# HPS3 Ceruloplasmin in Sus scrofa

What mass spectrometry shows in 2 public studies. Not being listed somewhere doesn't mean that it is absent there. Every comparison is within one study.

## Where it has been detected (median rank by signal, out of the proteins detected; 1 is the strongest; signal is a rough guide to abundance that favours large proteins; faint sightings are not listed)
• cerebrospinal fluid [no. 19 of 740 (1 study)]
• heart [no. 340 of 2400 (1 study)]
• caudate nucleus [no. 1800 of 5100 (1 study)]
• cerebral cortex [no. 3100 of 4600 (1 study)]